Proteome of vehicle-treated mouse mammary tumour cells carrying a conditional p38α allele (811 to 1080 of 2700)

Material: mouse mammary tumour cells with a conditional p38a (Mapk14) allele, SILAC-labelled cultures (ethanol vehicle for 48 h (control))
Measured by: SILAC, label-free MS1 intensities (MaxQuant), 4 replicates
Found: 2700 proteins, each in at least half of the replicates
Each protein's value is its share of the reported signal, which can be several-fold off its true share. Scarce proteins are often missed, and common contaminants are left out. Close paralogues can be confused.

Wdr12: 0.014%
Ppm1g: 0.014%
Manf: 0.014%
Cpox: 0.014%
Cstf2: 0.014%
Ppp4c: 0.014%
Ube2c: 0.014%
Psme2: 0.014%
Fh: 0.014%
Flii: 0.014%
Ncaph: 0.014%
Cdk4: 0.014%
Smarcc1: 0.014%
Hnrnpul1: 0.014%
Cgn: 0.014%
Stmn1: 0.014%
Edf1: 0.014%
Snrpf: 0.013%
Gmfb: 0.013%
Qdpr: 0.013%
Lpp: 0.013%
Nup98: 0.013%
Pfdn6: 0.013%
Acaa1a/Acaa1b: 0.013%
Nifk: 0.013%
Vasp: 0.013%
Wipi2: 0.013%
Fhl2: 0.013%
Ddx18: 0.013%
Srrt: 0.013%
Impa1: 0.013%
Ppp3ca: 0.013%
Dsp: 0.013%
Pafah1b2: 0.013%
Stam: 0.013%
H4c1: 0.013%
Atp6v1a: 0.013%
Sf3b4: 0.013%
Xrn2: 0.013%
Itga3: 0.013%
Stk24: 0.013%
Pea15: 0.013%
Eif4g2: 0.013%
Wdr77: 0.013%
Kdm5b: 0.013%
Tbca: 0.013%
Pfdn5: 0.013%
Rpl36a: 0.013%
Ppp1cb: 0.013%
Fam98b: 0.013%
Aarsd1: 0.013%
Apobr: 0.013%
Eif5b: 0.013%
Ttn: 0.013%
Get3: 0.013%
Acbd3: 0.012%
Bag3: 0.012%
Sec31a: 0.012%
Fip1l1: 0.012%
Bag6: 0.012%
Got2: 0.012%
Atp6v1b2: 0.012%
Smarca5: 0.012%
Bclaf1: 0.012%
Dnaaf5: 0.012%
Ptbp3: 0.012%
Dcxr: 0.012%
Mbnl1/Mbnl2: 0.012%
Lsm5: 0.012%
Lsm8: 0.012%
Tpp2: 0.012%
Bcas2: 0.012%
Usp15: 0.012%
Cdk5rap2: 0.012%
Marcks: 0.012%
Chchd2: 0.012%
Cyrib: 0.012%
Usp47: 0.012%
Tnks1bp1: 0.012%
Arhgef1: 0.012%
Snx3: 0.012%
Kif5b: 0.012%
Ppp1r14b: 0.012%
Dync1li1: 0.012%
Raver1: 0.012%
Capn1: 0.012%
Rbm25: 0.012%
Gnb1: 0.012%
Drg2: 0.012%
Sqstm1: 0.012%
Aldh2: 0.011%
Snrpg: 0.011%
Hpcal1: 0.011%
Ddah1: 0.011%
Psph: 0.011%
Mpp1: 0.011%
Dnpep: 0.011%
Wdr43: 0.011%
Pawr: 0.011%
Eea1: 0.011%
Nhp2: 0.011%
Snx5: 0.011%
Sh2b1: 0.011%, seen in 3 of 4
Ythdf3: 0.011%
Dnajc8: 0.011%
Ftsj3: 0.011%
Copz1: 0.011%
Nt5c2: 0.011%
Scp2: 0.011%
Cks1b: 0.011%
Plpbp: 0.011%
Aldh7a1: 0.011%
Rrp1: 0.011%
Pepd: 0.011%
Dnajc9: 0.011%
Swap70: 0.011%
Abcf1: 0.011%
Copg1: 0.011%
Ppp4r2: 0.011%
Ufm1: 0.011%
Dhfr: 0.011%
Larp7: 0.011%
Afdn: 0.011%
Znrd2: 0.01%
Slk: 0.01%
Zc3h18: 0.01%
Ebna1bp2: 0.01%
Usp7: 0.01%
Tubb2a: 0.01%
Tbcd: 0.01%
Vbp1: 0.01%
Zpr1: 0.01%
Gatad2b: 0.01%
Tpd52l2: 0.01%
Sart1: 0.01%
Kif23: 0.01%, seen in 2 of 4
Ncbp1: 0.01%
Farsa: 0.01%
Pes1: 0.01%
Nup155: 0.01%
Smndc1: 0.01%
Rpe: 0.01%
Arf4: 0.01%
Anp32a: 0.01%
Skic8: 0.01%
Tubb2b: 0.0099%
Cops7a: 0.0099%
Cbfb: 0.0099%
Phf5a: 0.0099%
Ppp1r13l: 0.0098%
Ralbp1: 0.0098%, seen in 3 of 4
Lxn: 0.0097%
Ipo4: 0.0097%
Cad: 0.0096%
Adrm1: 0.0096%
Bola2: 0.0096%
Dohh: 0.0096%
Krt19: 0.0095%
Nit2: 0.0095%
Hat1: 0.0095%
Ppp5c: 0.0095%
Rpa1: 0.0094%
Ass1: 0.0094%
Ugdh: 0.0094%
Cltb: 0.0094%
Lzic: 0.0094%
Fam50a: 0.0094%
Sorbs2: 0.0093%
Csnk2a2: 0.0093%
Lig1: 0.0093%
Atp6v1g1: 0.0093%
Nudt5: 0.0093%
Pwp1: 0.0093%
Sf3a2: 0.0092%
Hdac1: 0.0092%
Dusp3: 0.0092%
Rrs1: 0.0092%
Rpl22l1: 0.0092%
Ccdc6: 0.0091%
Vps26a: 0.0091%
Cfdp1: 0.0091%
Gigyf2: 0.0091%
Shtn1: 0.009%
Ttll12: 0.009%
Edc4: 0.0089%
Plaa: 0.0089%
Hspa1b: 0.0089%
Prrc2c: 0.0089%
Igf2bp2: 0.0088%
Psmb7: 0.0088%
Ddx19a: 0.0088%
Phb2: 0.0088%
Lsm3: 0.0087%
Ufd1: 0.0087%
Pfas: 0.0086%
Smc1a: 0.0086%
Sf3b5: 0.0086%
Glo1: 0.0085%
Lims1: 0.0085%
Crocc: 0.0085%
Pitpna: 0.0085%
Gnl3: 0.0085%
Nup50: 0.0085%
Otud4: 0.0085%
Chmp5: 0.0084%
Ptgr1: 0.0084%
Nsf: 0.0084%
Arl3: 0.0083%
Shmt1: 0.0083%
Oxsr1: 0.0082%
Hypk: 0.0082%
Exosc7: 0.0082%
Cdh1: 0.0082%
Denr: 0.0082%
Lyar: 0.0081%
Picalm: 0.0081%
Parva: 0.0081%
Vps29: 0.0081%
Pxn: 0.0081%
Slc3a2: 0.0081%
Nup54: 0.008%
Rab11fip5: 0.008%
Mycbp: 0.0079%
Eps15: 0.0079%
Hgs: 0.0079%
Cd2ap: 0.0079%
Psmd9: 0.0079%
Eif2b5: 0.0079%
Cul3: 0.0078%
Chmp4b: 0.0078%
Ddx52: 0.0078%
Nudcd3: 0.0078%
Taf12: 0.0077%, seen in 3 of 4
Myh10: 0.0077%
Pkp3: 0.0077%
Sri: 0.0077%
Abi1: 0.0077%
Eps8: 0.0077%
Akr1b8: 0.0076%
Naa10: 0.0076%
Tcerg1: 0.0076%
Cul1: 0.0076%
Ppp1r8: 0.0076%
Bag1: 0.0075%
Ik: 0.0075%
Mat2b: 0.0075%
Cab39: 0.0075%
Huwe1: 0.0074%
Pdia4: 0.0074%
Rbms1: 0.0074%
Exosc4: 0.0074%
Naxe: 0.0074%
Smarce1: 0.0074%
Rae1: 0.0074%
Nup43: 0.0073%
Bid: 0.0073%
Gale: 0.0073%
Mix23: 0.0072%
Snx2: 0.0072%
Thumpd1: 0.0072%
Rela: 0.0072%
Gnas: 0.0072%
Fam98a: 0.0072%
Tcof1: 0.0072%
Srp68: 0.0072%
Bpnt1: 0.0071%
Actr1b: 0.0071%
Cda: 0.0071%
Tbc1d15: 0.0071%
Arih1: 0.0071%